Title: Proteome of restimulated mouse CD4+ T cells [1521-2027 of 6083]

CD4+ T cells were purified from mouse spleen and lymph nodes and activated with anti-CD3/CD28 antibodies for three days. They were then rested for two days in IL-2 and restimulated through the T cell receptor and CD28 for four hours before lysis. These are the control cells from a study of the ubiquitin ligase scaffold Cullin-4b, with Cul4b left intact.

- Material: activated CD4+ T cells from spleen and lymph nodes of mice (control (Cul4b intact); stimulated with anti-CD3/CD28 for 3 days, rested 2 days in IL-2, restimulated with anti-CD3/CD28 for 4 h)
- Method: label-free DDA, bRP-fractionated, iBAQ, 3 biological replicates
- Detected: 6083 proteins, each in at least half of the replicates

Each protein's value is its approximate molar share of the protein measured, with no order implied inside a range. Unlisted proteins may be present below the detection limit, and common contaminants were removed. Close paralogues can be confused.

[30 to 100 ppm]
- Aarsd1 (Alanyl-tRNA editing protein Aarsd1)
- Abi1 (Abl interactor 1)
- Ablim1 (Actin-binding LIM protein 1)
- Acadm (Medium-chain specific acyl-CoA dehydrogenase, mitochondrial)
- Acadvl (Very long-chain specific acyl-CoA dehydrogenase, mitochondrial)
- Acap1 (Arf-GAP with coiled-coil, ANK repeat and PH domain-containing protein 1)
- Acbd3 (Golgi resident protein GCP60)
- Aco1 (Cytoplasmic aconitate hydratase)
- Acy1 (Aminoacylase-1)
- Adprs (ADP-ribosylhydrolase ARH3)
- Adrm1 (Proteasomal ubiquitin receptor ADRM1)
- Ago2 (Protein argonaute-2)
- Agps (Alkyldihydroxyacetonephosphate synthase, peroxisomal)
- Aldh16a1 (Aldehyde dehydrogenase family 16 member A1)
- Alkbh5 (RNA demethylase ALKBH5)
- Amdhd2 (N-acetylglucosamine-6-phosphate deacetylase)
- Anxa1 (Annexin A1)
- Ap2s1 (AP-2 complex subunit sigma)
- Apbb1ip (Amyloid beta A4 precursor protein-binding family B member 1-interacting protein)
- Arhgap25 (Rho GTPase-activating protein 25)
- Arhgef6 (Rho guanine nucleotide exchange factor 6)
- Arl1 (ADP-ribosylation factor-like protein 1)
- Arl3 (ADP-ribosylation factor-like protein 3)
- Arl8b (ADP-ribosylation factor-like protein 8B)
- Arrb2 (Beta-arrestin-2)
- Asl (Argininosuccinate lyase)
- Aspscr1 (Tether containing UBX domain for GLUT4)
- Asrgl1 (Isoaspartyl peptidase/L-asparaginase)
- Atad2 (ATPase family AAA domain-containing protein 2)
- Atg3 (Ubiquitin-like-conjugating enzyme ATG3)
- Atl3 (Atlastin-3)
- Atp1b3 (Sodium/potassium-transporting ATPase subunit beta-3)
- Atp2a2 (Sarcoplasmic/endoplasmic reticulum calcium ATPase 2)
- Atp5mj (ATP synthase F(0) complex subunit j, mitochondrial)
- Atp5mk (ATP synthase F(0) complex subunit k, mitochondrial)
- Atxn10 (Ataxin-10)
- Aurkb (Aurora kinase B)
- Bag1 (BAG family molecular chaperone regulator 1)
- Bag6 (Large proline-rich protein BAG6)
- Basp1 (Brain acid soluble protein 1)
- Bid (BH3-interacting domain death agonist)
- Birc5 (Baculoviral IAP repeat-containing protein 5)
- Bles03 (UPF0696 protein C11orf68 homolog)
- Blvrb (Flavin reductase (NADPH))
- Bop1 (Ribosome biogenesis protein BOP1)
- Brcc3 (Lys-63-specific deubiquitinase BRCC36)
- Brd4 (Bromodomain-containing protein 4)
- Brix1 (Ribosome biogenesis protein BRX1 homolog)
- Bzw2 (eIF5-mimic protein 1)
- C1d (Nuclear nucleic acid-binding protein C1D)
- Camk2d (Calcium/calmodulin-dependent protein kinase type II subunit delta)
- Camk2g (Calcium/calmodulin-dependent protein kinase type II subunit gamma)
- Cars1 (Cysteine--tRNA ligase, cytoplasmic)
- Casp6 (Caspase-6)
- Cblb (E3 ubiquitin-protein ligase CBL-B)
- Ccdc25 (Coiled-coil domain-containing protein 25)
- Ccdc43 (Coiled-coil domain-containing protein 43)
- Ccdc88b (Coiled-coil domain-containing protein 88B)
- Ccm2 (Cerebral cavernous malformations protein 2 homolog)
- Cd2ap (CD2-associated protein)
- Cd2bp2 (CD2 antigen cytoplasmic tail-binding protein 2)
- Cd3d (T-cell surface glycoprotein CD3 delta chain)
- Cdk2 (Cyclin-dependent kinase 2)
- Cenpv (Centromere protein V)
- Chmp1a (Charged multivesicular body protein 1a)
- Chmp5 (Charged multivesicular body protein 5)
- Chrac1 (Chromatin accessibility complex protein 1)
- Ciao1 (Probable cytosolic iron-sulfur protein assembly protein CIAO1)
- Ciao2b (Cytosolic iron-sulfur assembly component 2B)
- Ciapin1 (Anamorsin)
- Ckap5 (Cytoskeleton-associated protein 5)
- Cmc2 (COX assembly mitochondrial protein 2 homolog)
- Cnot3 (CCR4-NOT transcription complex subunit 3)
- Cnot9 (CCR4-NOT transcription complex subunit 9)
- Commd3 (COMM domain-containing protein 3)
- Cox17 (Cytochrome c oxidase copper chaperone)
- Cpsf2 (Cleavage and polyadenylation specificity factor subunit 2)
- Cpsf3 (Cleavage and polyadenylation specificity factor subunit 3)
- Crabp2 (Cellular retinoic acid-binding protein 2)
- Csnk2a2 (Casein kinase II subunit alpha')
- Ctnnbl1 (Beta-catenin-like protein 1)
- Ctsa (Lysosomal protective protein)
- Ctsc (Dipeptidyl peptidase 1)
- Cul3 (Cullin-3)
- Cyb5r3 (NADH-cytochrome b5 reductase 3)
- Cybc1 (Cytochrome b-245 chaperone 1)
- Cyfip2 (Cytoplasmic FMR1-interacting protein 2)
- Cyth1 (Cytohesin-1)
- Dap (Death-associated protein 1)
- Dck (Deoxycytidine kinase)
- Dctn1 (Dynactin subunit 1)
- Dctn3 (Dynactin subunit 3)
- Dcxr (L-xylulose reductase)
- Dda1 (DET1- and DDB1-associated protein 1)
- Ddi2 (Protein DDI1 homolog 2)
- Ddx18 (ATP-dependent RNA helicase DDX18)
- Ddx47 (Probable ATP-dependent RNA helicase DDX47)
- Decr1 (2,4-dienoyl-CoA reductase [(3E)-enoyl-CoA-producing], mitochondrial)
- Def6 (Differentially expressed in FDCP 6)
- Dera (Deoxyribose-phosphate aldolase)
- Dgka (Diacylglycerol kinase alpha)
- Dhrs4 (Dehydrogenase/reductase SDR family member 4)
- Dimt1 (Dimethyladenosine transferase)
- Dis3 (Exosome complex exonuclease RRP44)
- Dlat (Dihydrolipoyllysine-residue acetyltransferase component of pyruvate dehydrogenase complex, mitochondrial)
- Dock8 (Dedicator of cytokinesis protein 8)
- Dok2 (Docking protein 2)
- Dpf2 (Zinc finger protein ubi-d4)
- Drap1 (Dr1-associated corepressor)
- Dstn (Destrin)
- Dtd1 (D-aminoacyl-tRNA deacylase 1)
- Dync1i2 (Cytoplasmic dynein 1 intermediate chain 2)
- Dync1li1 (Cytoplasmic dynein 1 light intermediate chain 1)
- Dynlt1 (Dynein light chain Tctex-type 1)
- Ech1 (Delta(3,5)-Delta(2,4)-dienoyl-CoA isomerase, mitochondrial)
- Ecpas (Proteasome adapter and scaffold protein ECM29)
- Edc3 (Enhancer of mRNA-decapping protein 3)
- Edc4 (Enhancer of mRNA-decapping protein 4)
- Eed (Polycomb protein EED)
- Egr1 (Early growth response protein 1)
- Ehd1 (EH domain-containing protein 1)
- Eif2b4 (Translation initiation factor eIF2B subunit delta)
- Eif4e3 (Eukaryotic translation initiation factor 4E type 3)
- Eif4ebp1 (Eukaryotic translation initiation factor 4E-binding protein 1)
- Eif4ebp2 (Eukaryotic translation initiation factor 4E-binding protein 2)
- Eif4g2 (Eukaryotic translation initiation factor 4 gamma 2)
- Emd (Emerin)
- Ergic1 (Endoplasmic reticulum-Golgi intermediate compartment protein 1)
- Eri1 (3'-5' exoribonuclease 1)
- Espn (Espin)
- Etfdh (Electron transfer flavoprotein-ubiquinone oxidoreductase, mitochondrial)
- Ethe1 (Persulfide dioxygenase ETHE1, mitochondrial)
- Exosc10 (Exosome complex component 10)
- Exosc2 (Exosome complex component RRP4)
- Exosc3 (Exosome complex component RRP40)
- Exosc9 (Exosome complex component RRP45)
- Faah (Fatty-acid amide hydrolase 1)
- Fadd (FAS-associated death domain protein)
- Faim (Fas apoptotic inhibitory molecule 1)
- FAM120A (Constitutive coactivator of PPAR-gamma-like protein 1)
- Fkbp8 (Peptidyl-prolyl cis-trans isomerase FKBP8)
- Flii (Protein flightless-1 homolog)
- Fmr1 (Fragile X messenger ribonucleoprotein 1)
- Foxp1 (Forkhead box protein P1)
- Fxr1 (RNA-binding protein FXR1)
- Fyn (Tyrosine-protein kinase Fyn)
- Gabarapl2 (Gamma-aminobutyric acid receptor-associated protein-like 2)
- Gale (UDP-glucose 4-epimerase)
- Galk2 (N-acetylgalactosamine kinase)
- Gbe1 (1,4-alpha-glucan-branching enzyme)
- Gbp3 (Guanylate-binding protein 3)
- Gbp5 (Guanylate-binding protein 5)
- Gcat (2-amino-3-ketobutyrate coenzyme A ligase, mitochondrial)
- Gclm (Glutamate--cysteine ligase regulatory subunit)
- Gcn1 (Stalled ribosome sensor GCN1)
- Get3 (ATPase GET3)
- Gins3 (DNA replication complex GINS protein PSF3)
- Gltp (Glycolipid transfer protein)
- Gmeb2 (Glucocorticoid modulatory element-binding protein 2)
- Gmpr2 (GMP reductase 2)
- Gna13 (Guanine nucleotide-binding protein subunit alpha-13)
- Gnai3 (Guanine nucleotide-binding protein G(i) subunit alpha-3)
- Gnas (Guanine nucleotide-binding protein G(s) subunit alpha isoforms short)
- Gng12 (Guanine nucleotide-binding protein G(I)/G(S)/G(O) subunit gamma-12)
- Gnl3 (Guanine nucleotide-binding protein-like 3)
- Gnpnat1 (Glucosamine 6-phosphate N-acetyltransferase)
- Gorasp2 (Golgi reassembly-stacking protein 2)
- Gosr2 (Golgi SNAP receptor complex member 2)
- Gpd1l (Glycerol-3-phosphate dehydrogenase 1-like protein)
- Gpd2 (Glycerol-3-phosphate dehydrogenase, mitochondrial)
- Grap (GRB2-related adapter protein)
- Gsdmd (Gasdermin-D)
- Gsk3a (Glycogen synthase kinase-3 alpha)
- Gstk1 (Glutathione S-transferase kappa 1)
- Gtf2b (Transcription initiation factor IIB)
- Gtf2i (General transcription factor II-I)
- Gusb (Beta-glucuronidase)
- Gyg1 (Glycogenin-1)
- H1-0 (Histone H1.0)
- Hdac2 (Histone deacetylase 2)
- Hdgfl2 (Hepatoma-derived growth factor-related protein 2)
- Hdhd2 (Haloacid dehalogenase-like hydrolase domain-containing protein 2)
- Hexim1 (Protein HEXIM1)
- Hibch (3-hydroxyisobutyryl-CoA hydrolase, mitochondrial)
- Hk2 (Hexokinase-2)
- Hmga1 (High mobility group protein HMG-I/HMG-Y)
- Hmgcl (Hydroxymethylglutaryl-CoA lyase, mitochondrial)
- Hmox2 (Heme oxygenase 2)
- Hsd17b12 (Very-long-chain 3-oxoacyl-CoA reductase)
- Hsd17b8 ((3R)-3-hydroxyacyl-CoA dehydrogenase)
- Hspbp1 (Hsp70-binding protein 1)
- Igbp1 (Immunoglobulin-binding protein 1)
- Ilkap (Integrin-linked kinase-associated serine/threonine phosphatase 2C)
- Imp3 (U3 small nucleolar ribonucleoprotein protein IMP3)
- Imp4 (U3 small nucleolar ribonucleoprotein protein IMP4)
- Inip (SOSS complex subunit C)
- Inpp1 (Inositol polyphosphate 1-phosphatase)
- Inpp5d (Phosphatidylinositol 3,4,5-trisphosphate 5-phosphatase 1)
- Ipo7 (Importin-7)
- Irf2bp2 (Interferon regulatory factor 2-binding protein 2)
- Ist1 (IST1 homolog)
- Isy1 (Pre-mRNA-splicing factor ISY1 homolog)
- Ivd (Isovaleryl-CoA dehydrogenase, mitochondrial)
- Jmjd6 (Bifunctional arginine demethylase and lysyl-hydroxylase JMJD6)
- Kif11 (Kinesin-like protein KIF11)
- Kif2a (Kinesin-like protein KIF2A)
- Kif4 (Chromosome-associated kinesin KIF4)
- Kifc1 (Kinesin-like protein KIFC1)
- Kpna1 (Importin subunit alpha-5)
- Lactb2 (Endoribonuclease LACTB2)
- Lage3 (EKC/KEOPS complex subunit Lage3)
- Lamtor1 (Ragulator complex protein LAMTOR1)
- Larp7 (La-related protein 7)
- Lef1 (Lymphoid enhancer-binding factor 1)
- Lin7c (Protein lin-7 homolog C)
- Lrpap1 (Alpha-2-macroglobulin receptor-associated protein)
- Lrpprc (Leucine-rich PPR motif-containing protein, mitochondrial)
- Lss (Lanosterol synthase)
- Luc7l (Putative RNA-binding protein Luc7-like 1)
- Ly9 (T-lymphocyte surface antigen Ly-9)
- Lyar (Cell growth-regulating nucleolar protein)
- Mafk (Transcription factor MafK)
- Mak16 (Protein MAK16 homolog)
- Man2b1 (Lysosomal alpha-mannosidase)
- Mapk3 (Mitogen-activated protein kinase 3)
- Mapkapk2 (MAP kinase-activated protein kinase 2)
- Mbd2 (Methyl-CpG-binding domain protein 2)
- Mbd3 (Methyl-CpG-binding domain protein 3)
- Mbp (Myelin basic protein)
- Mcmbp (Mini-chromosome maintenance complex-binding protein)
- Mcrip1 (Mapk-regulated corepressor-interacting protein 1)
- Mesd (LRP chaperone MESD)
- Mfap1b/Mfap1a (Microfibrillar-associated protein 1B)
- Mical1 ([F-actin]-monooxygenase MICAL1)
- Micos10 (MICOS complex subunit Mic10)
- Mki67 (Proliferation marker protein Ki-67)
- Mob4 (MOB-like protein phocein)
- Mocs3 (Adenylyltransferase and sulfurtransferase MOCS3)
- Mre11 (Double-strand break repair protein MRE11)
- Mrm1 (rRNA methyltransferase 1, mitochondrial)
- Mrpl13 (Large ribosomal subunit protein uL13m)
- Mrpl15 (Large ribosomal subunit protein uL15m)
- Mrpl28 (Large ribosomal subunit protein bL28m)
- Mrpl53 (Large ribosomal subunit protein mL53)
- Mrps22 (Small ribosomal subunit protein mS22)
- Mrps23 (Small ribosomal subunit protein mS23)
- Mrps25 (Small ribosomal subunit protein mS25)
- Mrps34 (Small ribosomal subunit protein mS34)
- Msi2 (RNA-binding protein Musashi homolog 2)
- Msra (Mitochondrial peptide methionine sulfoxide reductase)
- Mt2 (Metallothionein-2)
- Mta1 (Metastasis-associated protein MTA1)
- Mtarc2 (Mitochondrial amidoxime reducing component 2)
- Mterf4 (Transcription termination factor 4, mitochondrial)
- Mtx2 (Metaxin-2)
- Mvp (Major vault protein)
- Naa40 (N-alpha-acetyltransferase 40)
- Nae1 (NEDD8-activating enzyme E1 regulatory subunit)
- Ncbp1 (Nuclear cap-binding protein subunit 1)
- Ncoa5 (Nuclear receptor coactivator 5)
- Ndufa13 (NADH dehydrogenase [ubiquinone] 1 alpha subcomplex subunit 13)
- Ndufa3 (NADH dehydrogenase [ubiquinone] 1 alpha subcomplex subunit 3)
- Ndufa9 (NADH dehydrogenase [ubiquinone] 1 alpha subcomplex subunit 9, mitochondrial)
- Ndufab1 (Acyl carrier protein, mitochondrial)
- Ndufb3 (NADH dehydrogenase [ubiquinone] 1 beta subcomplex subunit 3)
- Ndufb4 (NADH dehydrogenase [ubiquinone] 1 beta subcomplex subunit 4)
- Ndufb7 (NADH dehydrogenase [ubiquinone] 1 beta subcomplex subunit 7)
- Ndufs2 (NADH dehydrogenase [ubiquinone] iron-sulfur protein 2, mitochondrial)
- Ndufs4 (NADH dehydrogenase [ubiquinone] iron-sulfur protein 4, mitochondrial)
- Necap2 (Adaptin ear-binding coat-associated protein 2)
- Nelfa (Negative elongation factor A)
- Nfatc2 (Nuclear factor of activated T-cells, cytoplasmic 2)
- Nfatc2ip (NFATC2-interacting protein)
- Nfkb2 (Nuclear factor NF-kappa-B p100 subunit)
- Nfya (Nuclear transcription factor Y subunit alpha)
- Nfyc (Nuclear transcription factor Y subunit gamma)
- Ngdn (Neuroguidin)
- Nif3l1 (NIF3-like protein 1)
- Nit2 (Omega-amidase NIT2)
- Nob1 (RNA-binding protein NOB1)
- Nol11 (Nucleolar protein 11)
- Nol7 (U3 small nucleolar RNA-associated protein NOL7)
- Nop16 (Nucleolar protein 16)
- Nosip (Nitric oxide synthase-interacting protein)
- Npepl1 (Probable aminopeptidase NPEPL1)
- Npepps (Puromycin-sensitive aminopeptidase)
- Nploc4 (Nuclear protein localization protein 4 homolog)
- Nrbp1 (Nuclear receptor-binding protein)
- Ntan1 (Protein N-terminal asparagine amidohydrolase)
- Nubp1 (Cytosolic Fe-S cluster assembly factor NUBP1)
- Nudt16 (U8 snoRNA-decapping enzyme)
- Nudt3 (Diphosphoinositol polyphosphate phosphohydrolase 1)
- Nup133 (Nuclear pore complex protein Nup133)
- Nup155 (Nuclear pore complex protein Nup155)
- Nup210 (Nuclear pore membrane glycoprotein 210)
- Nup54 (Nuclear pore complex protein Nup54)
- Nup58 (Nucleoporin p58/p45)
- Nup88 (Nuclear pore complex protein Nup88)
- Nup98 (Nuclear pore complex protein Nup98-Nup96)
- Nusap1 (Nucleolar and spindle-associated protein 1)
- Nxt1 (NTF2-related export protein 1)
- Oas3 (2'-5'-oligoadenylate synthase 3)
- Ogfr (Opioid growth factor receptor)
- Ogt (UDP-N-acetylglucosamine--peptide N-acetylglucosaminyltransferase 110 kDa subunit)
- Oxsr1 (Serine/threonine-protein kinase OSR1)
- P01852 (T-cell receptor beta-1 chain C region)
- P3h2 (Prolyl 3-hydroxylase 2)
- P4ha1 (Prolyl 4-hydroxylase subunit alpha-1)
- Pacsin2 (Protein kinase C and casein kinase substrate in neurons protein 2)
- Paip2 (Polyadenylate-binding protein-interacting protein 2)
- Pak1ip1 (p21-activated protein kinase-interacting protein 1)
- Parvg (Gamma-parvin)
- Pcyt2 (Ethanolamine-phosphate cytidylyltransferase)
- Pdcd11 (Protein RRP5 homolog)
- Pde12 (2',5'-phosphodiesterase 12)
- Pds5b (Sister chromatid cohesion protein PDS5 homolog B)
- Pdxk (Pyridoxal kinase)
- Pes1 (Pescadillo homolog)
- Pfkm (ATP-dependent 6-phosphofructokinase, muscle type)
- Pgam5 (Serine/threonine-protein phosphatase PGAM5, mitochondrial)
- Pgm2 (Phosphopentomutase)
- Pgrmc1 (Membrane-associated progesterone receptor component 1)
- Picalm (Phosphatidylinositol-binding clathrin assembly protein)
- Pitrm1 (Presequence protease, mitochondrial)
- Pkn1 (Serine/threonine-protein kinase N1)
- Plaa (Phospholipase A-2-activating protein)
- Plekha2 (Pleckstrin homology domain-containing family A member 2)
- Plpbp (Pyridoxal phosphate homeostasis protein)
- Pmm2 (Phosphomannomutase 2)
- Pnkp (Bifunctional polynucleotide phosphatase/kinase)
- Pno1 (RNA-binding protein PNO1)
- Pold3 (DNA polymerase delta subunit 3)
- Polr1c (DNA-directed RNA polymerases I and III subunit RPAC1)
- Polr1d (DNA-directed RNA polymerases I and III subunit RPAC2)
- Polr2a (DNA-directed RNA polymerase II subunit RPB1)
- Polr2b (DNA-directed RNA polymerase II subunit RPB2)
- Polr2g (DNA-directed RNA polymerase II subunit RPB7)
- Polr2h (DNA-directed RNA polymerases I, II, and III subunit RPABC3)
- Polr2j (DNA-directed RNA polymerase II subunit RPB11)
- Ppa2 (Inorganic pyrophosphatase 2, mitochondrial)
- Ppie (Peptidyl-prolyl cis-trans isomerase E)
- Ppif (Peptidyl-prolyl cis-trans isomerase F, mitochondrial)
- Ppil3 (Peptidyl-prolyl cis-trans isomerase-like 3)
- Ppil4 (Peptidyl-prolyl cis-trans isomerase-like 4)
- Ppm1b (Protein phosphatase 1B)
- Ppm1h (Protein phosphatase 1H)
- Ppp1cc (Serine/threonine-protein phosphatase PP1-gamma catalytic subunit)
- Ppp1r18 (Phostensin)
- Ppp2r5c (Serine/threonine-protein phosphatase 2A 56 kDa regulatory subunit gamma isoform)
- Ppp3r1 (Calcineurin subunit B type 1)
- Ppp4r2 (Serine/threonine-protein phosphatase 4 regulatory subunit 2)
- Ppp5c (Serine/threonine-protein phosphatase 5)
- Ppp6r1 (Serine/threonine-protein phosphatase 6 regulatory subunit 1)
- Ppp6r3 (Serine/threonine-protein phosphatase 6 regulatory subunit 3)
- Prim1 (DNA primase small subunit)
- Prim2 (DNA primase large subunit)
- Prkar2a (cAMP-dependent protein kinase type II-alpha regulatory subunit)
- Prkca (Protein kinase C alpha type)
- Prpf3 (U4/U6 small nuclear ribonucleoprotein Prp3)
- Prpf38a (Pre-mRNA-splicing factor 38A)
- Prpsap2 (Phosphoribosyl pyrophosphate synthase-associated protein 2)
- Prrc2c (Protein PRRC2C)
- Psmd10 (26S proteasome non-ATPase regulatory subunit 10)
- Pstpip1 (Proline-serine-threonine phosphatase-interacting protein 1)
- Pum3 (Pumilio homolog 3)
- Pwp1 (Periodic tryptophan protein 1 homolog)
- Pycr3 (Pyrroline-5-carboxylate reductase 3)
- Q3TQI7 (Splicing factor C9orf78 homolog)
- Q6PIU9 (Uncharacterized protein FLJ45252 homolog)
- Q9CRC3 (UPF0235 protein C15orf40 homolog)
- Q9D937 (Uncharacterized protein C11orf98 homolog)
- Rab14 (Ras-related protein Rab-14)
- Rab1b (Ras-related protein Rab-1B)
- Rab21 (Ras-related protein Rab-21)
- Rad23a (UV excision repair protein RAD23 homolog A)
- Rad50 (DNA repair protein RAD50)
- Ranbp2 (E3 SUMO-protein ligase RanBP2)
- Rap1a (Ras-related protein Rap-1A)
- Rbbp5 (Retinoblastoma-binding protein 5)
- Rbm10 (RNA-binding protein 10)
- Rbm17 (Splicing factor 45)
- Rbm38/Rbm24 (RNA-binding protein 38)
- Rbm4 (RNA-binding protein 4)
- Rcn2 (Reticulocalbin-2)
- Reep5 (Receptor expression-enhancing protein 5)
- Rela (Transcription factor p65)
- Rfc1 (Replication factor C subunit 1)
- Rheb (GTP-binding protein Rheb)
- Rigi (Antiviral innate immune response receptor RIG-I)
- Riox2 (Ribosomal oxygenase 2)
- Ripk3 (Receptor-interacting serine/threonine-protein kinase 3)
- Rnf2 (E3 ubiquitin-protein ligase RING2)
- Rnpep (Aminopeptidase B)
- Rpia (Ribose-5-phosphate isomerase)
- Rps6ka1 (Ribosomal protein S6 kinase alpha-1)
- Rrm2 (Ribonucleoside-diphosphate reductase subunit M2)
- Rrp9 (U3 small nucleolar RNA-interacting protein 2)
- RtcA (RNA 3'-terminal phosphate cyclase)
- Rtf1 (RNA polymerase-associated protein RTF1 homolog)
- Rtn3 (Reticulon-3)
- Rwdd4 (RWD domain-containing protein 4)
- Sap30 (Histone deacetylase complex subunit SAP30)
- Sart3 (Spliceosome associated factor 3, U4/U6 recycling protein)
- Scly (Selenocysteine lyase)
- Sec11a (Signal peptidase complex catalytic subunit SEC11A)
- Sec23ip (SEC23-interacting protein)
- Selenof (Selenoprotein F)
- Serpinb6 (Serpin B6)
- Sfr1 (Swi5-dependent recombination DNA repair protein 1 homolog)
- Sfxn3 (Sideroflexin-3)
- Sgta (Small glutamine-rich tetratricopeptide repeat-containing protein alpha)
- Sh3glb1 (Endophilin-B1)
- Sh3glb2 (Endophilin-B2)
- Slc25a11 (Mitochondrial 2-oxoglutarate/malate carrier protein)
- Slc25a12 (Electrogenic aspartate/glutamate antiporter SLC25A12, mitochondrial)
- Slc25a4 (ADP/ATP translocase 1)
- Slc39a10 (Zinc transporter ZIP10)
- Sltm (SAFB-like transcription modulator)
- Smarca4 (SWI/SNF-related matrix-associated actin-dependent regulator of chromatin subfamily A member 4)
- Smarcc2 (SWI/SNF complex subunit SMARCC2)
- Sms (Spermine synthase)
- Snrnp27 (U4/U6.U5 small nuclear ribonucleoprotein 27 kDa protein)
- Son (Protein SON)
- Sp1 (Transcription factor Sp1)
- Sp3 (Transcription factor Sp3)
- Spag7 (Sperm-associated antigen 7)
- Sra1 (Steroid receptor RNA activator 1)
- Srek1 (Splicing regulatory glutamine/lysine-rich protein 1)
- Srp19 (Signal recognition particle 19 kDa protein)
- Srpk1 (SRSF protein kinase 1)
- Srrm1 (Serine/arginine repetitive matrix protein 1)
- Srrm2 (Serine/arginine repetitive matrix protein 2)
- Ssu72 (RNA polymerase II subunit A C-terminal domain phosphatase SSU72)
- Stat6 (Signal transducer and transcription activator 6)
- Stk24 (Serine/threonine-protein kinase 24)
- Stk38 (Serine/threonine-protein kinase 38)
- Stxbp2 (Syntaxin-binding protein 2)
- Suclg2 (Succinate--CoA ligase [GDP-forming] subunit beta, mitochondrial)
- Sun2 (SUN domain-containing protein 2)
- Surf4 (Surfeit locus protein 4)
- Suz12 (Polycomb protein Suz12)
- Swi5 (DNA repair protein SWI5 homolog)
- Taf10 (Transcription initiation factor TFIID subunit 10)
- Tango2 (Transport and Golgi organization 2 homolog)
- Tap1 (Antigen peptide transporter 1)
- Tbc1d15 (TBC1 domain family member 15)
- Tbl1xr1 (F-box-like/WD repeat-containing protein TBL1XR1)
- Tecr (Very-long-chain enoyl-CoA reductase)
- Tfrc (Transferrin receptor protein 1)
- Thoc7 (THO complex subunit 7 homolog)
- Thop1 (Thimet oligopeptidase)
- Thumpd3 (tRNA (guanine(6)-N(2))-methyltransferase THUMP3)
- Timm10 (Mitochondrial import inner membrane translocase subunit Tim10)
- Timm44 (Mitochondrial import inner membrane translocase subunit TIM44)
- Timm8b (Mitochondrial import inner membrane translocase subunit Tim8 B)
- Tmed2 (Transmembrane emp24 domain-containing protein 2)
- Tmed5 (Transmembrane emp24 domain-containing protein 5)
- Tmem263 (Transmembrane protein 263)
- Tmx1 (Thioredoxin-related transmembrane protein 1)
- Tomm22 (Mitochondrial import receptor subunit TOM22 homolog)
- Tomm5 (Mitochondrial import receptor subunit TOM5 homolog)
- Tpx2 (Targeting protein for Xklp2)
- Tradd (Tumor necrosis factor receptor type 1-associated DEATH domain protein)
- Tsr1 (Pre-rRNA-processing protein TSR1 homolog)
- Tubg1/Tubg2 (Tubulin gamma-1 chain)
- Txlna (Alpha-taxilin)
- Txndc9 (Thioredoxin domain-containing protein 9)
- Uap1l1 (UDP-N-acetylhexosamine pyrophosphorylase-like protein 1)
- Uba3 (NEDD8-activating enzyme E1 catalytic subunit)
- Uba6 (Ubiquitin-like modifier-activating enzyme 6)
- Ubash3a (Ubiquitin-associated and SH3 domain-containing protein A)
- Ube2v2 (Ubiquitin-conjugating enzyme E2 variant 2)
- Ube2z (Ubiquitin-conjugating enzyme E2 Z)
- Ubxn7 (UBX domain-containing protein 7)
- Uck2 (Uridine-cytidine kinase 2)
- Ufd1 (Ubiquitin recognition factor in ER-associated degradation protein 1)
- Ugp2 (UTP--glucose-1-phosphate uridylyltransferase)
- Uso1 (General vesicular transport factor p115)
- Usp39 (Ubiquitin carboxyl-terminal hydrolase 39)
- Utp15 (U3 small nucleolar RNA-associated protein 15 homolog)
- Utp23 (rRNA-processing protein UTP23 homolog)
- Utp4 (U3 small nucleolar RNA-associated protein 4 homolog)
- Vamp3 (Vesicle-associated membrane protein 3)
- Vapb (Vesicle-associated membrane protein-associated protein B)
- Vdac3 (Non-selective voltage-gated ion channel VDAC3)
- Vma22 (Vacuolar ATPase assembly protein VMA22)
- Vps36 (Vacuolar protein-sorting-associated protein 36)
- Vps52 (Vacuolar protein sorting-associated protein 52 homolog)
- Vwa5a (von Willebrand factor A domain-containing protein 5A)
- Wasf2 (Actin-binding protein WASF2)
- Wbp11 (WW domain-binding protein 11)
- Wdr18 (WD repeat-containing protein 18)
- Wdr76 (WD repeat-containing protein 76)
- Wnk1 (Serine/threonine-protein kinase WNK1)
- Xrcc6 (X-ray repair cross-complementing protein 6)
- Yipf5 (Protein YIPF5)
- Ythdc1 (YTH domain-containing protein 1)
- Ythdf2 (YTH domain-containing family protein 2)
- Yy1 (Transcriptional repressor protein YY1)
- Zc3h11a (Zinc finger CCCH domain-containing protein 11A)
- Zc3h15 (Zinc finger CCCH domain-containing protein 15)
- Zc3hav1 (Zinc finger CCCH-type antiviral protein 1)
- Zcchc8 (Zinc finger CCHC domain-containing protein 8)
- Zmat2 (Zinc finger matrin-type protein 2)
- Znf593 (Zinc finger protein 593)
- Zpr1 (Zinc finger protein ZPR1)
- Zranb2 (Zinc finger Ran-binding domain-containing protein 2)